Title: C01G5.5, NADP-dependent oxidoreductase domain-containing protein in Caenorhabditis elegans [Q17568]

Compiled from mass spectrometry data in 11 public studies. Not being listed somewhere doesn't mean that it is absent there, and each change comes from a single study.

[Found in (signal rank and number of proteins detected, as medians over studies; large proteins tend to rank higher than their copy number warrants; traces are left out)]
  young adult; no. 2100 of 4900 (1 study)
  whole organism; no. 2300 of 3800 (3 studies, 2000 to 2500)
  whole animal; no. 2800 of 4100 (2 studies, 1500 to 4100)
  whole body; no. 3300 of 5100 (2 studies, 3100 to 3400)

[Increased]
  day 6 vs day 0, wild type [insoluble protein aggregates from Caenorhabditis elegans]: 1.8x (n=3)
  added Sip1 vs no added chaperone [insoluble fraction of lysate from non-synchronized hsp-17 deletion Caenorhabditis elegans heated at 37 °C]: 5.2x (n=4)
  adult day 12 vs adult day 2, both control RNAi [whole adult Caenorhabditis elegans worms fed E. coli HT115]: 1.6x (n=5)
  cisplatin (300 ug/ml, 6 h) vs untreated, in sek-1 mutants [1-day-old adult Caenorhabditis elegans sek-1 mutant worms]: 1.5x (n=4)

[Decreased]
  added Sip1 vs no added chaperone [soluble fraction of lysate from non-synchronized hsp-17 deletion Caenorhabditis elegans heated at 37 °C]: 3.3x (n=4)

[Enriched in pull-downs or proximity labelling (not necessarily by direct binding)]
  Sip1 pull-down vs pre-immune serum control, at 37 °C [antiserum co-immunoprecipitations from lysate of mixed-stage Caenorhabditis elegans worms]: quantified only in Sip1 37 °C (n=3)
  Hsp16.2 pull-down vs pre-immune serum control, at 37 °C [antiserum co-immunoprecipitations from lysate of mixed-stage Caenorhabditis elegans worms]: quantified only in Hsp16.2 37 °C (n=3)